## Mus musculus Arfgap3 (ADP-ribosylation factor GTPase-activating protein 3)

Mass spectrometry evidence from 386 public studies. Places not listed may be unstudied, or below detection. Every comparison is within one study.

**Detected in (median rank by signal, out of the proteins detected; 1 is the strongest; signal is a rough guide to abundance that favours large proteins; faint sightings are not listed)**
Paneth cells (Mus musculus with Salmonella enterica)  no. 61 of 4600 (1 study)
Paneth cells  no. 90 of 4600 (1 study)
sublingual gland  no. 420 of 3900 (1 study)
pancreatic islets  no. 600 of 5700 (6 studies, 370 to 840)
pancreas  no. 560 of 4800 (4 studies, 71 to 640)
pancreatic beta cells  no. 420 of 2700 (2 studies, 330 to 510)
submandibular gland  no. 520 of 3900 (1 study)
lacrimal gland  no. 350 of 1500 (1 study)
MH22a cells  no. 740 of 6300 (1 study)
colon epithelium (Mus musculus with Citrobacter rodentium)  no. 970 of 6300 (1 study)
colon epithelial cells  no. 930 of 5800 (4 studies, 890 to 1100)
alveolar macrophages  no. 850 of 4000 (1 study)
skin fibroblasts  no. 1000 of 5400 (1 study)
gastric epithelial cells  no. 940 of 4400 (1 study)
intestine  no. 1200 of 6000 (4 studies, 400 to 1500)
C2C12 cells  no. 1200 of 6100 (2 studies, 980 to 1500)
mast cells  no. 1300 of 6600 (1 study)
E0771 cells  no. 1200 of 6000 (1 study)
lung fibroblasts  no. 1400 of 7100 (1 study)
cortical astrocytes  no. 1300 of 6500 (1 study)
colon secretory progenitor cells  no. 560 of 1100 (1 study)
colon (Mus musculus with Citrobacter rodentium)  no. 1200 of 4700 (1 study)
intestinal crypts  no. 1100 of 3800 (2 studies, 630 to 1500)
3T3-L1 adipocytes  no. 960 of 3000 (1 study)
proximal colon  no. 1400 of 5900 (1 study)
cecum  no. 1200 of 4200 (1 study)
prostate  no. 1000 of 3100 (2 studies)
ML-1 cells  no. 1500 of 7000 (1 study)
podocytes  no. 1600 of 7400 (1 study)
distal colon  no. 1400 of 6000 (1 study)
large intestine  no. 1600 of 7300 (1 study)
round spermatids  no. 1500 of 6100 (2 studies, 1300 to 1700)
colonic mucus  no. 760 of 1500 (1 study)
nucleus pulposus  no. 1300 of 4300 (1 study)
dorsal root ganglion  no. 1800 of 7900 (3 studies, 1300 to 3500)
colon enterocytes  no. 800 of 1500 (1 study)
tenocytes  no. 1700 of 6200 (1 study)
colon absorptive progenitor cells  no. 860 of 1600 (1 study)
pericytes  no. 1500 of 5000 (1 study)
colon  no. 1300 of 3400 (11 studies, middle half 1000 to 1700)
intestinal epithelial cells  no. 1900 of 7300 (1 study)
visceral adipose tissue  no. 2100 of 8700 (1 study)
alveolar type 2 cells  no. 1400 of 3700 (1 study)
ileum  no. 1800 of 6100 (1 study)
posterior presomitic mesoderm  no. 2000 of 7400 (1 study)
subcutaneous adipose tissue  no. 2200 of 8700 (1 study)
fibroblasts  no. 1900 of 6400 (2 studies, 1100 to 2600)
stomach  no. 2100 of 7700 (3 studies, 2000 to 2600)
NIH-3T3 cells  no. 1700 of 4900 (7 studies, 1100 to 2700)
embryonic fibroblasts  no. 1800 of 5900 (22 studies, middle half 1600 to 2600)
forebrain  no. 2100 of 7600 (1 study)
somites  no. 2100 of 7500 (1 study)
MIN6 cells  no. 1900 of 5600 (2 studies, 1300 to 2400)
calvarial osteoblasts  no. 1700 of 4800 (1 study)
anterior presomitic mesoderm  no. 2200 of 7500 (1 study)
natural killer cells  no. 1800 of 4600 (1 study)
jejunum  no. 1900 of 5400 (3 studies, 1500 to 1900)
thoracic aorta  no. 2300 of 7900 (1 study)
liver sinusoidal endothelial cells  no. 2200 of 6500 (1 study)
B16 cells  no. 2000 of 5600 (1 study)
C2C12 myotubes  no. 1700 of 3700 (4 studies, 1000 to 2500)
late 2-cell embryo  no. 2000 of 5200 (2 studies, 1900 to 2100)
testis  no. 2200 of 5900 (7 studies, 1100 to 3800)
NSC-34 cells  no. 2300 of 6300 (1 study)
iKras PDAC cells  no. 2100 of 5100 (1 study)
pancreatic epithelial cells  no. 2200 of 5400 (1 study)
aorta  no. 2000 of 4600 (2 studies, 1900 to 2100)
late 1-cell embryo  no. 2200 of 5200 (2 studies, 2100 to 2300)
cancer-associated fibroblasts  no. 2300 of 5500 (1 study)
pancreatic cancer organoids  no. 2200 of 5100 (1 study)
oocytes and preimplantation embryos  no. 1600 of 2600 (1 study)
cortical neurons  no. 2500 of 6200 (4 studies, 1400 to 4000)
pulmonary artery smooth muscle cells  no. 1500 of 2200 (1 study)
LLC cells  no. 2400 of 5500 (1 study)
Hepa 1-6 cells  no. 2500 of 6100 (2 studies, 2300 to 2700)
skin  no. 2400 of 5500 (2 studies, 1500 to 3200)
RAW264.7 cells  no. 2400 of 5500 (2 studies, 1300 to 3500)
thalamus  no. 3000 of 8800 (1 study)
cardiac endothelial cells  no. 1500 of 2100 (1 study)
tendon  no. 1800 of 3000 (2 studies, 1400 to 2100)
lung  no. 2500 of 6000 (16 studies, middle half 2200 to 3300)
N9 microglia  no. 2600 of 6300 (1 study)
GT1-7 cells  no. 2000 of 3700 (1 study)
primary myoblasts  no. 2400 of 5000 (2 studies, 1600 to 3100)
brown adipose tissue  no. 3000 of 7900 (1 study)
Th17 cells  no. 2700 of 6000 (1 study)
macrophages  no. 2600 of 5500 (2 studies, 2100 to 3000)
glomerular endothelial cells  no. 2200 of 4000 (1 study)
MII oocytes  no. 2500 of 5200 (2 studies, 2500 to 2600)
bone marrow-derived macrophages  no. 2800 of 6200 (7 studies, 1600 to 4300)
oocytes  no. 2200 of 3900 (3 studies, 1600 to 2300)
midbrain  no. 2500 of 5100 (1 study)
spermatogonia  no. 2800 of 5900 (2 studies, 2700 to 2900)
glomeruli  no. 3500 of 9700 (1 study)
cardiac outflow tract  no. 2800 of 6200 (1 study)
spermatocytes  no. 3000 of 7000 (1 study)
primary neurons  no. 3400 of 9200 (1 study)
epididymal white adipose tissue  no. 2700 of 5500 (4 studies, 1600 to 4700)
Hoxb8-derived macrophages  no. 2600 of 5100 (2 studies, 2500 to 2700)
diaphragm  no. 2900 of 6100 (1 study)
lymph node T cells  no. 3100 of 7000 (1 study)
ovary  no. 3100 of 6900 (2 studies, 2800 to 3300)
spinal cord macrophages  no. 3400 of 8400 (1 study)
striatum  no. 3000 of 6500 (4 studies, 2700 to 3700)
liver  no. 2900 of 6000 (34 studies, middle half 2300 to 3600)
muscle stem cells  no. 2800 of 5900 (2 studies, 2500 to 3100)
CD8+ T cells  no. 3200 of 7200 (4 studies, 2400 to 4100)
sciatic nerve  no. 3000 of 6400 (5 studies, 2300 to 3200)
NCU10K cells  no. 2300 of 3600 (1 study)
granulosa cells  no. 2200 of 3200 (1 study)
hepatocytes  no. 2900 of 5800 (2 studies, 2300 to 3500)
cultured hippocampal neurons  no. 2600 of 4400 (1 study)
cortico-hippocampal neurons  no. 2400 of 4000 (1 study)
liver endothelial cells  no. 2500 of 4100 (1 study)
embryo head  no. 3300 of 7400 (1 study)
prefrontal cortex  no. 2900 of 5600 (4 studies, 2300 to 3200)
MutuDC cells  no. 3200 of 6400 (1 study)
small intestine  no. 3100 of 6000 (2 studies, 1900 to 4200)
kidney glomerulus  no. 3700 of 8800 (1 study)
kidney tubules  no. 3100 of 6100 (2 studies, 2700 to 3400)
small intestine epithelium  no. 2600 of 4200 (2 studies, 1900 to 3200)
cultured microglia  no. 3400 of 7000 (1 study)
cerebellum  no. 3200 of 6200 (2 studies, 3100 to 3200)
peritoneal mast cells  no. 2800 of 4700 (1 study)
reprogrammed hepatocytes  no. 2500 of 3800 (1 study)
frontal cortex  no. 2600 of 4200 (1 study)
intestinal organoids  no. 2800 of 4600 (3 studies, 1400 to 4100)
glomerulus  no. 3300 of 6300 (3 studies, 2200 to 3800)
γδT17 cells  no. 3200 of 6100 (1 study)
blood basophils  no. 2500 of 3700 (1 study)
cerebral cortex  no. 3400 of 6800 (7 studies, 1100 to 4200)
brain  no. 3400 of 6800 (18 studies, middle half 2500 to 4200)
neocortex  no. 3000 of 5100 (1 study)
right atrium  no. 3100 of 5500 (2 studies, 3000 to 3200)
heart  no. 2900 of 4900 (3 studies, 2300 to 3900)
MEF cells  no. 3000 of 5100 (1 study)
lung tumor  no. 3100 of 5500 (1 study)
spleen  no. 3600 of 7500 (9 studies, middle half 2300 to 4500)
gonadal adipose tissue  no. 3400 of 6400 (1 study)
CD4+ T cells  no. 3600 of 7100 (1 study)
sperm  no. 2900 of 4600 (2 studies, 2400 to 3300)
bEnd.3 cells  no. 3200 of 5600 (1 study)
peritoneal macrophages  no. 3500 of 6800 (1 study)
B16-F10 cells  no. 3700 of 7400 (1 study)
kidney  no. 3300 of 5900 (15 studies, middle half 2000 to 3500)
hippocampus  no. 3500 of 6700 (11 studies, middle half 3200 to 4500)
cortical neurons (Mus musculus with West Nile virus)  no. 3000 of 4800 (1 study)
left atrium  no. 3100 of 5300 (2 studies, 3100 to 3200)
gonadal white adipocytes  no. 3800 of 7600 (1 study)
CLU177 cells  no. 2800 of 4100 (1 study)
pancreatic cancer cells  no. 3700 of 7100 (1 study)
spinal cord stem cell cultures  no. 3100 of 4900 (1 study)
embryonic cerebral cortex  no. 3500 of 6200 (2 studies, 3300 to 3800)
BV-2 cells  no. 3900 of 7100 (2 studies, 3400 to 4400)
subcutaneous white adipose tissue  no. 3900 of 7100 (2 studies, 3400 to 4300)
Ba/F3 cells  no. 3500 of 5700 (1 study)
hypothalamus  no. 3900 of 7100 (3 studies, 1700 to 4300)
AML cells  no. 3500 of 5600 (1 study)
Neuro-2a cells  no. 4000 of 7200 (2 studies, 3300 to 4800)
hippocampal neurons  no. 4100 of 7300 (2 studies, 3100 to 5100)
Th2 cells  no. 4100 of 7200 (2 studies, 4000 to 4300)
retina  no. 3800 of 6100 (5 studies, 2100 to 5100)
spinal cord neural stem cells  no. 3600 of 5400 (1 study)
B cells  no. 4200 of 7000 (2 studies, 3800 to 4500)
heart left ventricle  no. 3600 of 5100 (1 study)
cortex  no. 4100 of 6700 (1 study)
microglia  no. 4100 of 6800 (4 studies, 3600 to 4400)
lung adenocarcinoma cells  no. 3800 of 5500 (1 study)
IMG microglial cells  no. 4500 of 7700 (2 studies, 4000 to 5100)
brain endothelial cells  no. 4200 of 6400 (2 studies, 3800 to 4600)
embryonic stem cells  no. 4100 of 6100 (5 studies, 2700 to 4900)
immortalized bone marrow-derived macrophages  no. 4200 of 6300 (1 study)
mini-oocytes  no. 4100 of 6000 (1 study)
cytotoxic T cells  no. 4400 of 6800 (3 studies, 3500 to 4700)
hematopoietic progenitor cells  no. 4500 of 6600 (1 study)
neuroblastoma tumor  no. 5100 of 8200 (2 studies, 3500 to 6600)
blood progenitor cells  no. 5200 of 8300 (1 study)
T cells  no. 4900 of 7400 (1 study)
thymus  no. 5100 of 8000 (1 study)
mammary xenograft tumor (Homo sapiens with Mus musculus)  no. 5500 of 8300 (1 study)
hepatoma cells  no. 5800 of 8600 (1 study)

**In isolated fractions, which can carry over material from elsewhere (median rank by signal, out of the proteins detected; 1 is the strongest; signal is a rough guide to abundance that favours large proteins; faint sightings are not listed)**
inferior colliculus, synaptosome-enriched P2 fraction  no. 51 of 4700 (1 study)
pancreas, peptide fraction (molecular weight cut-off filtrate)  no. 120 of 510 (1 study)
bone marrow-derived dendritic cells, phagosomes  no. 300 of 2300 (1 study)
prostate dorsolateral lobe, extracellular matrix  no. 270 of 1200 (1 study)
C2C12 cells, cytoplasm  no. 890 of 6900 (1 study)
brain microvessels, microvascular fragments  no. 2200 of 9100 (1 study)

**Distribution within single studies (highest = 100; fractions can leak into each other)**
left atrium 100, right atrium 92, left ventricle 39, right ventricle 25
late 2-cell embryo 100, late 1-cell embryo 90, 4-cell embryo 85, 8-cell embryo 73, down to blastocyst 33
cultured microglia 100, BV-2 cells 47, microglia 21
large intestine 100, small intestine 73, kidney 56, stomach 55, down to bone marrow 18
dorsal root ganglion 100, dorsal spinal cord 56, sciatic nerve 29, paw skin 10
fractions of neural stem cells: whole 100, nucleus 64, cytosol 19
fractions of 4T1 cells: blebbisomes 100, 2800 g pellet 76, large extracellular vesicles 12

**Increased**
3T3-L1 adipocytes differentiated in culture | Lactobacillus reuteri lysate vs untreated, day 8 of differentiation | 1.5× (n=4)
secreted proteins in concentrated culture supernatant of mouse 9091 pancreatic cancer cells | trametinib plus nintedanib (3 days) vs untreated | 1.7× (n=3)
secreted proteins in concentrated culture supernatant of mouse 9091 pancreatic cancer cells | trametinib plus nintedanib (7 days) vs untreated | 1.9× (n=3)
CD19+ B cells sorted from lymph nodes of adult C57BL/6 mice | LPS and IL-4 (24 h) vs naive | 1.6× (n=3)
splenic CD23+ B cells from mice, purified and stimulated in vitro | TLR9 ligand added vs none, in wild-type B cells stimulated with anti-IgM and anti-CD40 | 1.3× (n=4)
CD8 T cells sorted from lymph nodes of P14 TCR-transgenic mice after in vitro peptide stimulation | PD184352 (2 uM) vs no inhibitor, both GP33-stimulated for 24 h | 1.8× (n=3)
decellularized extracellular matrix of colon from mice | DSS colitis day 80 vs healthy | 1.6× (n=5)
heart tissue of mice | heterozygous Chchd10 mutant knock-in vs wild type | 1.4× (n=4)
hearts of mice | AAV wild-type Rbm20 vs PBS, in wild-type mice | 1.8× (n=4)
hearts of mice | Rbm20-R636Q homozygous (DCM) vs wild type, both given PBS | 1.5× (n=4)
mini-gut organoids grown from mouse Lgr5+ intestinal stem cells in Matrigel | differentiated enterocyte-like state (Wnt inhibition with IWP-2) vs crypt-like state (Wnt stimulation with CHIR99021) | 2.6× (n=3)
mini-gut organoids grown in Matrigel from mouse Lgr5+ intestinal stem cells | differentiated (Wnt inhibition, IWP-2) vs crypt-like (Wnt stimulation, CHIR99021) | 2.5× (n=3)
mouse kidney medullary (KM) cells | ethanol vs untreated, in wild-type cells | quantified only in WT EtOH (n=3)
livers of 5-week-old HyD-LIR flox/flox mice | hepatocyte-specific HyD-LIR-Venus expression (Alb-Cre) vs HyD-LIR flox/flox control without Cre | 2×
liver of mice | CDAHFD vs regular chow | 1.6× (n=6)
liver of male C57BL/6 mice | CCl4 vs olive oil control | 1.4× (n=3)
mouse macrophages in culture | Neisseria OMVs (50 µg/mL, 24 h) vs PBS | 1.6× (n=3)
cultured primary mouse mast cells | IL-4 vs untreated | 1.5× (n=4)
cultured primary mouse mast cells | IL-4 and IL-33 vs untreated | 1.7× (n=4)
cultured primary mouse mast cells | IgE, IL-4 and IL-33 vs untreated | 1.7× (n=4)
CD11b-positive microglia isolated from cerebrum of mice | APP NL-G-F knock-in vs wild type, 12 months old | 1.8× (n=3)
right ventricle of mice | Pkp2 conditional knockout vs control | 1.8× (n=5)
sperm from the cauda epididymis of 8-week-old male mice | Tmem232 knockout vs wild type | 1.8× (n=3)
sorted male germ cells from mouse testis | early pachytene vs zygotene spermatocytes | 2× (n=3)
visceral white adipose tissue of adult male C57BL/6 mice | high-fat diet vs control diet | 2.7× (n=6)

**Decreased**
membrane fraction of bone marrow cells from INR leukemic mice cultured ex vivo | methyl beta-cyclodextrin (6 h) vs vehicle | 1.6× (n=3)
CD8+ T cells from wild-type mice | CD3/CD28 stimulation for 48 h vs not stimulated, Foxk1 knockout | 1.8× (n=4)
EpCAM+ colonic epithelial cells sorted from distal colon of C57BL/6 mice | wild-type C. rodentium-attached cells (6 dpi) vs uninfected | 2.1× (n=3)
EpCAM+ colonic epithelial cells sorted from distal colon of C57BL/6 mice | CRM12 C. rodentium-attached cells (6 dpi) vs uninfected | 2× (n=3)
mouse embryonic fibroblasts and early iPSC colonies during reprogramming with Yamanaka factors | CYLD-deficient vs wild-type, day 4 of reprogramming | 2.8× (n=3)
mouse embryonic stem cells (E14TG2a) differentiated towards epiblast-like cells | 48 h of epiblast-like cell induction vs untreated | 1.7× (n=4)
mouse E14Tg2a embryonic stem cells | serum/LIF steady state vs 2iL ground state | 2.5× (n=3)
mouse E14Tg2a embryonic stem cells | epiblast-like stem cells (72 h) vs 2iL ground state | 2.6× (n=3)
mouse E14Tg2a embryonic stem cells | 2iL to serum/LIF for 1 day vs 2iL | 1.8× (n=3)
mouse E14Tg2a embryonic stem cells | 2iL to serum/LIF for 3 days vs 2iL | 1.9× (n=3)
mouse E14Tg2a embryonic stem cells | 2iL to serum/LIF for 7 days vs 2iL | 1.7× (n=3)
immortalized mouse macrophages with CRISPR MARCKS knockout | LPS (6 h) vs untreated, in MARCKS knockout cells | 2.9× (n=3)
immortalized mouse macrophages with CRISPR MARCKS knockout | LPS (24 h) vs untreated, in MARCKS knockout cells | 2.9× (n=3)
liver of male C57BL/6 mice | NPLC0393 vs no NPLC0393, both with CCl4 | 1.7× (n=3)
liver of C57BL/6J mice | 4 weeks vs 1 week of age | 2.2× (n=10)
mouse MBEC4 brain microvascular endothelial cells | low arginine vs normal arginine medium, both with DMSO | 1.7× (n=3)
mouse embryonic fibroblast (MEF) cells | osmotic stress (sucrose 450 mosm/L, 24 h) vs control medium, both mock transfected | 2.3× (n=5)
mouse embryonic fibroblast (MEF) cells | osmotic stress (sucrose 450 mosm/L, 24 h) vs control medium, both Bpgm knockdown | 1.8× (n=5)
oocytes isolated from mouse ovaries | postnatal day 5 vs day 2 | 1.7× (n=6)
pancreatic islets of female mice | beta-cell Vps41 knockout vs floxed control | 1.6× (n=3)
primary hepatocytes isolated from liver of adult male C57BL/6NTac mice and 2D-cultured vs liver of adult male C57BL/6NTac mice | 24 h 2D culture of primary hepatocytes vs whole liver | 2.3× (n=8)

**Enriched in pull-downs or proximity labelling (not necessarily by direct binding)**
streptavidin pull-downs from L3-L5 dorsal root ganglia of adult mice fed biotin water | Advillin-Cre TurboID vs Cre-negative control, both given biotin water | quantified only in TurboID neurons (n=8)
streptavidin pull-downs from biotin-labelled mouse IMCD3 cells | cilia-targeted BioID2 vs BioID2 alone, both wild type | 2.2× (n=6, technical repeats)

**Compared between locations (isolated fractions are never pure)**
Mus musculus | secretory progenitors and deep crypt secretory cells vs stem cells | 3.1× higher (n=3)
Mus musculus | distal vs proximal colon epithelium | 2× lower (n=4)
Mus musculus | dorsal spinal cord vs dorsal root ganglia | 1.8× lower (n=6)
Mus musculus | kidney vs brain | 1.4× higher (n=2)
Mus musculus | kidney vs brain | 1.5× higher (n=2)
Mus musculus nuclear extract | kidney vs liver, ZT4 | 2.2× higher (n=3)
Mus musculus nuclear extract | kidney vs liver, ZT7 | 1.9× higher (n=3)
heart tissue of mice | left atrium vs left ventricle | 2.6× higher (n=3)
Mus musculus nuclear extract | lung vs liver, ZT7 | 2.1× higher (n=3)
Mus musculus nuclear extract | lung vs liver, ZT10 | 2.4× higher (n=3)
Mus musculus | sorted mast cells vs total peritoneal exudate cells | 4.6× higher (n=6)
Mus musculus | pDC vs cDC1 | 2.4× higher (n=4)
Mus musculus | pDC vs cDC2 | 2× higher (n=4)
Mus musculus | podocytes vs endothelial cells | quantified only in endothelial (n=5)
heart tissue of mice | right atrium vs right ventricle | 3.4× higher (n=3)

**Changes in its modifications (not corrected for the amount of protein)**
S231 phosphorylation (Q9D8S3): cortex of 4-6 week-old mice | TrkC D240A;D242A knock-in vs wild type | 1.4× higher (n=4)
S231 phosphorylation (Q9D8S3): cultured hippocampal neurons from mouse embryos (DIV21) | high KCl (56 mM, 5 min) vs low KCl (5.6 mM, 5 min) | 3.1× higher (n=4)
S231 phosphorylation (Q9D8S3): hippocampus of adult male C57BL/6N mice | pilocarpine-induced status epilepticus vs mock treatment, both 4 h after, diazepam given to both | 1.5× lower (n=4)
S231 phosphorylation (Q9D8S3): isolated pancreatic islets of mice | acetylcholine (30 min) vs untreated | 1.8× lower (n=3)
S231 phosphorylation (Q9D8S3): isolated pancreatic islets of mice | norepinephrine (30 min) vs untreated | 1.5× lower (n=3)
S241 phosphorylation (Q9D8S3): mouse Ba/F3 cells expressing FLT3-ITD with the insertion in the juxtamembrane domain | quizartinib (24 h) vs untreated | 1.8× higher (n=4)
S241 phosphorylation (Q9D8S3): mouse embryonic stem cells grown in SILAC medium | etoposide (0.5 µM, 4 h) vs untreated | 2.7× lower (n=2)
S241 phosphorylation (Q9D8S3): cultured hippocampal neurons from mouse embryos (DIV21) | high KCl (56 mM, 5 min) vs low KCl (5.6 mM, 5 min) | 1.5× higher (n=4)
S241 phosphorylation (Q9D8S3): mouse NIH3T3 cell clones stably expressing human Erk1 | day 3 vs day 1 after plating, Erk1 R84H | 4.4× lower (n=3)
S241 phosphorylation (Q9D8S3): mouse NIH3T3 cell clones stably expressing human Erk1 | BVD-523 vs no inhibitor, Erk1 R84S, day 3 | 5.2× lower (n=3)
S331 phosphorylation (Q9D8S3): 3T3-L1 adipocytes differentiated in culture from fibroblasts | insulin stimulation vs no insulin, both untreated | 1.5× higher (n=4)
S331 phosphorylation (Q9D8S3): mouse 3T3-L1 adipocytes differentiated in culture | insulin (100 nM, 10 min) vs no insulin, in control cells | 1.5× higher (n=6)
S331 phosphorylation (Q9D8S3): mouse 3T3-L1 adipocytes differentiated in culture | insulin (100 nM, 10 min) vs no insulin, in dexamethasone-treated cells | 2× higher (n=4)
S331 phosphorylation (Q9D8S3): mouse 3T3-L1 adipocytes differentiated in culture | insulin (100 nM, 10 min) vs no insulin, in MPQ-treated cells | 1.6× higher (n=4)
S331 phosphorylation (Q9D8S3): mouse 3T3-L1 adipocytes differentiated in culture | dexamethasone vs untreated, both unstimulated | 1.7× lower (n=4)
S331 phosphorylation (Q9D8S3): mouse Ba/F3 cells expressing FLT3-ITD with the insertion in the juxtamembrane domain | quizartinib (24 h) vs untreated | 2.5× higher (n=4)
S331 phosphorylation (Q9D8S3): liver of mice | long-acting glucagon analogue vs vehicle, chow diet | 2.6× lower (n=4)
S331 phosphorylation (Q9D8S3): mouse mammary tumour cells with a conditional p38a (Mapk14) allele, SILAC-labelled cultures, phosphopeptide-enriched | p38a deletion (4-hydroxytamoxifen) vs ethanol vehicle | 2× higher (n=7)
S331 phosphorylation (Q9D8S3): mouse NIH3T3 cell clones stably expressing human Erk1 | day 3 vs day 1 after plating, Erk1 R84H | 2.4× lower (n=3)
S331 phosphorylation (Q9D8S3): mouse NIH3T3 cell clones stably expressing human Erk1 | day 3 vs day 1 after plating, Erk1 R84S | 2.1× lower (n=3)
T202 phosphorylation (Q9D8S3): mouse Ba/F3 pro-B cells expressing JAK2 | ruxolitinib and EPO vs EPO alone, wild-type JAK2 | 1.9× lower (n=4)
T202 phosphorylation (Q9D8S3): mouse Ba/F3 pro-B cells expressing JAK2 V617F | Ybx1 shRNA knockdown vs non-targeting shRNA | 1.6× higher (n=4)
T202 phosphorylation (Q9D8S3): ULK1/ULK2 double knockout mouse embryonic fibroblasts | HBSS starvation (1 h) vs fed DMEM, in ULK1-re-expressing cells | 2.1× lower (n=5)
T202 phosphorylation (Q9D8S3): mouse NIH3T3 cell clones stably expressing human Erk1 | day 3 vs day 1 after plating, Erk1 R84S | 3.8× lower (n=3)
T202 phosphorylation (Q9D8S3): mouse NIH3T3 cell clones stably expressing human Erk1 | BVD-523 vs no inhibitor, Erk1 R84S, day 3 | 3.3× lower (n=3)
T459 phosphorylation (Q9D8S3): 3T3-L1 adipocytes differentiated in culture from fibroblasts | BCNU and auranofin (2 h) vs untreated, both stimulated with insulin | 3.8× higher (n=4)